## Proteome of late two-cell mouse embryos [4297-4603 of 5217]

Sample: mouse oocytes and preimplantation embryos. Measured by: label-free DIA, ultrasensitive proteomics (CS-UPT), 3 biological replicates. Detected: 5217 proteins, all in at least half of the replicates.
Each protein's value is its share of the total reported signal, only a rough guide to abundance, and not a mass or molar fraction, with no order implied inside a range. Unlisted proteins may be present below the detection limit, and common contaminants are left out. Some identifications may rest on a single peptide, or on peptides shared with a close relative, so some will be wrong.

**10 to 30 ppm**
Aamdc (Mth938 domain-containing protein); Abhd6 (Monoacylglycerol lipase ABHD6); Als2 (Alsin); Anapc10 (Anaphase-promoting complex subunit 10); Anxa4 (Annexin A4); Arrb2 (Beta-arrestin-2); Atat1 (Alpha-tubulin N-acetyltransferase 1); Cd9 (CD9 antigen); Cdh3 (Cadherin-3); Chid1 (Chitinase domain-containing protein 1); Ckap4 (Cytoskeleton-associated protein 4); Cnnm4 (Metal transporter CNNM4); Crlf3 (Cytokine receptor-like factor 3); Cwf19l1 (CWF19-like protein 1); Dazl (Deleted in azoospermia-like); Ddx56 (Probable ATP-dependent RNA helicase DDX56); Deptor (DEP domain-containing mTOR-interacting protein); Diaph3 (Protein diaphanous homolog 3); Dync1li2 (Cytoplasmic dynein 1 light intermediate chain 2); Ehbp1 (EH domain-binding protein 1); Eif4e2 (Eukaryotic translation initiation factor 4E type 2); Emc1 (ER membrane protein complex subunit 1); Eurl (Protein EURL homolog); F8a1 (40-kDa huntingtin-associated protein); Foxj3 (Forkhead box protein J3); Gsdma (Gasdermin-A); Gtf3c5 (General transcription factor 3C polypeptide 5); Heatr3 (HEAT repeat-containing protein 3).
Ifrd1 (Interferon-related developmental regulator 1); Kctd10 (BTB/POZ domain-containing adapter for CUL3-mediated RhoA degradation protein 3); Kif16b (Kinesin-like protein KIF16B); Kif3b (Kinesin-like protein KIF3B); Larp7 (La-related protein 7); Limk1 (LIM domain kinase 1); Lss (Lanosterol synthase); Mars2 (Methionine--tRNA ligase, mitochondrial); Med15 (Mediator of RNA polymerase II transcription subunit 15); Mkln1 (Muskelin); Mrpl2 (Large ribosomal subunit protein uL2m); Mrps18b (Small ribosomal subunit protein mS40); Nop14 (Nucleolar protein 14); Npm3 (Nucleoplasmin-3); Nudt3 (Diphosphoinositol polyphosphate phosphohydrolase 1); Odf1 (Outer dense fiber protein 1); Pnkp (Bifunctional polynucleotide phosphatase/kinase); Pno1 (RNA-binding protein PNO1); Prkdc (DNA-dependent protein kinase catalytic subunit); Psmg4 (Proteasome assembly chaperone 4); Pstk (L-seryl-tRNA(Sec) kinase); Ptpn12 (Tyrosine-protein phosphatase non-receptor type 12); Pum1 (Pumilio homolog 1); Rbm10 (RNA-binding protein 10); Rbm7 (RNA-binding protein 7); Sfswap (Splicing factor, suppressor of white-apricot homolog); Sft2d3 (Vesicle transport protein SFT2C); Sidt2 (SID1 transmembrane family member 2).
Slc38a9 (Neutral amino acid transporter 9); Sts (Steryl-sulfatase); Tbrg1 (Transforming growth factor beta regulator 1); Ticrr (Treslin); Tmod2 (Tropomodulin-2); Tom1l1 (TOM1-like protein 1); Tor1a (Torsin-1A); Trim43c (Tripartite motif-containing protein 43C); Tsc1 (Hamartin); Vkorc1l1 (Vitamin K epoxide reductase complex subunit 1-like protein 1); Vps18 (Vacuolar protein sorting-associated protein 18 homolog); Wdr33 (pre-mRNA 3' end processing protein WDR33); Wdr53 (WD repeat-containing protein 53); Wdr76 (WD repeat-containing protein 76); Wnt6 (Protein Wnt-6); Xpot (Exportin-T).

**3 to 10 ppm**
Acaca (Acetyl-CoA carboxylase 1); Actr8 (Actin-related protein 8); Adi1 (Acireductone dioxygenase); Ak6 (Adenylate kinase isoenzyme 6); Anxa11 (Annexin A11); Arfgef3 (Brefeldin A-inhibited guanine nucleotide-exchange protein 3); Arhgef1 (Rho guanine nucleotide exchange factor 1); Arhgef10l (Rho guanine nucleotide exchange factor 10-like protein); Arhgef39 (Rho guanine nucleotide exchange factor 39); Ascc3 (Activating signal cointegrator 1 complex subunit 3); Ass1 (Argininosuccinate synthase); Atg101 (Autophagy-related protein 101); Atg13 (Autophagy-related protein 13); Atp11b (Phospholipid-transporting ATPase IF); Atrn (Attractin).
Aurkc (Aurora kinase C); Bag1 (BAG family molecular chaperone regulator 1); Bag3 (BAG family molecular chaperone regulator 3); Basp1 (Brain acid soluble protein 1); Bcas2 (Pre-mRNA-splicing factor SPF27); Bphl (Serine hydrolase BPHL); Brd2 (Bromodomain-containing protein 2); Cactin (Splicing factor Cactin); Camk4 (Calcium/calmodulin-dependent protein kinase type IV); Cbfb (Core-binding factor subunit beta); Cd81 (CD81 antigen); Cdc6 (Cell division control protein 6 homolog); Cdk7 (Cyclin-dependent kinase 7); Cdk9 (Cyclin-dependent kinase 9); Cdr2 (Cerebellar degeneration-related protein 2).
Celf2 (CUGBP Elav-like family member 2); Cep131 (Centrosomal protein of 131 kDa); Chaf1a (Chromatin assembly factor 1 subunit A); Chtf18 (Chromosome transmission fidelity protein 18 homolog); Cmtm6 (CKLF-like MARVEL transmembrane domain-containing protein 6); Cpeb1 (Cytoplasmic polyadenylation element-binding protein 1); Cpeb2 (Cytoplasmic polyadenylation element-binding protein 2); Cry1 (Cryptochrome-1); Csnk1g1 (Casein kinase I isoform gamma-1); Ctbp1 (C-terminal-binding protein 1); Ctnna2 (Catenin alpha-2); Dab2ip (Disabled homolog 2-interacting protein); Dap3 (Small ribosomal subunit protein mS29); Dbndd1 (Dysbindin domain-containing protein 1); Ddah2 (Putative hydrolase DDAH2).
Ddx31 (ATP-dependent DNA helicase DDX31); Ddx41 (Probable ATP-dependent RNA helicase DDX41); Dffa (DNA fragmentation factor subunit alpha); Dgkd (Diacylglycerol kinase delta); Dhx32 (Putative pre-mRNA-splicing factor ATP-dependent RNA helicase DHX32); Disc1 (Disrupted in schizophrenia 1 homolog); Dmxl2 (DmX-like protein 2); Dnajb2 (DnaJ homolog subfamily B member 2); Dnajb9 (DnaJ homolog subfamily B member 9); Dnajc10 (DnaJ homolog subfamily C member 10); E2f5 (Transcription factor E2F5); Eci2 (Enoyl-CoA delta isomerase 2); Edrf1 (Erythroid differentiation-related factor 1); Emb (Embigin); Emc3 (ER membrane protein complex subunit 3).
Emc7 (Endoplasmic reticulum membrane protein complex subunit 7); Ep400 (E1A-binding protein p400); Epn1 (Epsin-1); Eppk1 (Epiplakin); Ercc6 (DNA excision repair protein ERCC-6); Esf1 (ESF1 homolog); Fam118a (Protein FAM118A); Fkbp6 (Inactive peptidyl-prolyl cis-trans isomerase FKBP6); Foxo1 (Forkhead box protein O1); Gas2l3 (GAS2-like protein 3); Ghdc (GH3 domain-containing protein); Gimap5/Gimap3 (GTPase IMAP family member 5); Gins4 (DNA replication complex GINS protein SLD5); Gldc (Glycine dehydrogenase (decarboxylating), mitochondrial); Gna13 (Guanine nucleotide-binding protein subunit alpha-13).
Gnl3 (Guanine nucleotide-binding protein-like 3); Golga3 (Golgin subfamily A member 3); Got2 (Aspartate aminotransferase, mitochondrial); Gpd2 (Glycerol-3-phosphate dehydrogenase, mitochondrial); Gprc5c (G-protein coupled receptor family C group 5 member C); Gtf2e2 (General transcription factor IIE subunit 2); H2bc26/H2bu2 (Histone H2B type 3-B); Heatr6 (HEAT repeat-containing protein 6); Hs3st1 (Heparan sulfate glucosamine 3-O-sulfotransferase 1); Hsd3b1 (3 beta-hydroxysteroid dehydrogenase/Delta 5-->4-isomerase type 1); Ice1 (Little elongation complex subunit 1); Ikbkg (NF-kappa-B essential modulator); Ilvbl (2-hydroxyacyl-CoA lyase 2); Imp3 (U3 small nucleolar ribonucleoprotein protein IMP3); Itm2b (Integral membrane protein 2B).
Kash5 (Protein KASH5); Kbtbd4 (Kelch repeat and BTB domain-containing protein 4); Kcnh3 (Voltage-gated inwardly rectifying potassium channel KCNH3); Kdm1a (Lysine-specific histone demethylase 1A); Kdm2a (Lysine-specific demethylase 2A); Kdm4a (Lysine-specific demethylase 4A); Kif1b (Kinesin-like protein KIF1B); Kifc3 (Kinesin-like protein KIFC3); Klhl11 (Kelch-like protein 11); Klhl8 (Kelch-like protein 8); Krt18 (Keratin, type I cytoskeletal 18); Kti12 (Protein KTI12 homolog); Larp1 (La-related protein 1); Larp4b (La-related protein 4B); Limd1 (LIM domain-containing protein 1).
Lrba (Lipopolysaccharide-responsive and beige-like anchor protein); Maoa (Amine oxidase [flavin-containing] A); Mcrs1 (Microspherule protein 1); Mcur1 (Mitochondrial calcium uniporter regulator 1); Med17 (Mediator of RNA polymerase II transcription subunit 17); Mettl15 (12S rRNA N(4)-cytidine methyltransferase METTL15); Mlst8 (Target of rapamycin complex subunit LST8); Mocs2 (Molybdopterin synthase catalytic subunit); Mrpl1 (Large ribosomal subunit protein uL1m); Mrpl33 (Large ribosomal subunit protein bL33m); Mrps27 (Small ribosomal subunit protein mS27); Msh3 (DNA mismatch repair protein Msh3); Mtfr1 (Mitochondrial fission regulator 1); Mvd (Diphosphomevalonate decarboxylase); Myadm (Myeloid-associated differentiation marker).
Nde1 (Nuclear distribution protein nudE homolog 1); Ndrg3 (Protein NDRG3); Ndufab1 (Acyl carrier protein, mitochondrial); Ndufaf6 (NADH dehydrogenase (ubiquinone) complex I, assembly factor 6); Nhp2 (H/ACA ribonucleoprotein complex subunit 2); Nifk (MKI67 FHA domain-interacting nucleolar phosphoprotein); Nip7 (60S ribosome subunit biogenesis protein NIP7 homolog); Nit1 (Deaminated glutathione amidase); Nlrp4c (NACHT, LRR and PYD domains-containing protein 4C); Nmt2 (Glycylpeptide N-tetradecanoyltransferase 2); Nol11 (Nucleolar protein 11); Nol6 (Nucleolar protein 6); Nop16 (Nucleolar protein 16); Nop9 (Nucleolar protein 9); Nudt2 (Bis(5'-nucleosyl)-tetraphosphatase [asymmetrical]).
Nvl (Nuclear valosin-containing protein-like); Oosp2 (Oocyte-secreted protein 2); Orc6 (Origin recognition complex subunit 6); Pdcl (Phosducin-like protein); Pdcl3 (Phosducin-like protein 3); Pde1b (Dual specificity calcium/calmodulin-dependent 3',5'-cyclic nucleotide phosphodiesterase 1B); Pds5a (Sister chromatid cohesion protein PDS5 homolog A); Pgap1 (GPI inositol-deacylase); Pinx1 (PIN2/TERF1-interacting telomerase inhibitor 1); Pla2g12a (Group XIIA secretory phospholipase A2); Plin2 (Perilipin-2); Pnma5 (Paraneoplastic antigen-like protein 5); Polr1g (DNA-directed RNA polymerase I subunit RPA34); Polr3g (DNA-directed RNA polymerase III subunit RPC7); Polr3k (DNA-directed RNA polymerase III subunit RPC10).
Ppp3ca (Protein phosphatase 3 catalytic subunit alpha); Ppp4c (Serine/threonine-protein phosphatase 4 catalytic subunit); Ppp4r3a (Serine/threonine-protein phosphatase 4 regulatory subunit 3A); Prep (Prolyl endopeptidase); Prkab1 (5'-AMP-activated protein kinase subunit beta-1); Prp4k (Serine/threonine-protein kinase PRP4 homolog); Psrc1 (Proline/serine-rich coiled-coil protein 1); Ptcd3 (Small ribosomal subunit protein mS39); Purb (Transcriptional regulator protein Pur-beta); Pus1 (Pseudouridylate synthase 1 homolog); Q6PIU9 (Uncharacterized protein FLJ45252 homolog); Q8K039 (Uncharacterized protein KIAA1143 homolog); Q9CYI0 (Protein Njmu-R1); Rab11fip5 (Rab11 family-interacting protein 5); Rad18 (E3 ubiquitin-protein ligase RAD18).
Ralb (Ras-related protein Ral-B); Ranbp17 (Ran-binding protein 17); Rbm22 (Pre-mRNA-splicing factor RBM22); Rexo4 (RNA exonuclease 4); Rfx1 (MHC class II regulatory factor RFX1); Rhoc (Rho-related GTP-binding protein RhoC); Rhog (Rho-related GTP-binding protein RhoG); Rogdi (Protein rogdi homolog); Rph3a (Rabphilin-3A); Rras (Ras-related protein R-Ras); Rreb1 (Ras-responsive element-binding protein 1); Rusf1 (RUS family member 1); Scap (Sterol regulatory element-binding protein cleavage-activating protein); Sclt1 (Sodium channel and clathrin linker 1); Scrn3 (Secernin-3).
Sdf4 (45 kDa calcium-binding protein); Selenof (Selenoprotein F); Selenot (Thioredoxin reductase-like selenoprotein T); Sfxn1 (Sideroflexin-1); Sgpp1 (Sphingosine-1-phosphate phosphatase 1); Shq1 (Protein SHQ1 homolog); Slc26a6 (Solute carrier family 26 member 6); Slc31a1 (High affinity copper uptake protein 1); Snap47 (Synaptosomal-associated protein 47); Spryd4 (SPRY domain-containing protein 4); Suclg2 (Succinate--CoA ligase [GDP-forming] subunit beta, mitochondrial); Surf6 (Surfeit locus protein 6); Susd3 (Sushi domain-containing protein 3); Swi5 (DNA repair protein SWI5 homolog); Taf9 (Transcription initiation factor TFIID subunit 9).
Tars3 (Threonine--tRNA ligase 2, cytoplasmic); Tbc1d20 (TBC1 domain family member 20); Tdpoz2 (TD and POZ domain-containing protein 2); Tep1 (Telomerase protein component 1); Tex10 (Testis-expressed protein 10); Timd2 (T-cell immunoglobulin and mucin domain-containing protein 2); Timm13 (Mitochondrial import inner membrane translocase subunit Tim13); Timm21 (Mitochondrial import inner membrane translocase subunit Tim21); Timm29 (Mitochondrial import inner membrane translocase subunit Tim29); Tinf2 (TERF1-interacting nuclear factor 2); Tm9sf1 (Transmembrane 9 superfamily member 1); Tomm22 (Mitochondrial import receptor subunit TOM22 homolog); Top3a (DNA topoisomerase 3-alpha); Tor2a (Torsin-2A); Tp53bp1 (TP53-binding protein 1).
Tra2a (Transformer-2 protein homolog alpha); Trim75 (Tripartite motif-containing protein 75); Tspan9 (Tetraspanin-9); Tubgcp2 (Gamma-tubulin complex component 2); Tuft1 (Tuftelin); Tyw1 (S-adenosyl-L-methionine-dependent tRNA 4-demethylwyosine synthase TYW1); Ube2q1 (Ubiquitin-conjugating enzyme E2 Q1); Ubtf (Nucleolar transcription factor 1); Ubxn2b (UBX domain-containing protein 2B); Ung (Uracil-DNA glycosylase); Usp38 (Ubiquitin carboxyl-terminal hydrolase 38); Utp14a (U3 small nucleolar RNA-associated protein 14 homolog A); Vps37c (Vacuolar protein sorting-associated protein 37C); Vps9d1 (VPS9 domain-containing protein 1); Wrn (Bifunctional 3'-5' exonuclease/ATP-dependent helicase WRN).
Yju2 (Splicing factor YJU2); Ylpm1 (YLP motif-containing protein 1); Zc3hc1 (Zinc finger C3HC-type protein 1); Zfand2a (AN1-type zinc finger protein 2A); Zfyve1 (Zinc finger FYVE domain-containing protein 1); Zmiz1 (Zinc finger MIZ domain-containing protein 1); Znf131 (Zinc finger protein 131); Zswim1 (Zinc finger SWIM domain-containing protein 1); Zswim3 (Zinc finger SWIM domain-containing protein 3); Zup1 (Zinc finger-containing ubiquitin peptidase 1).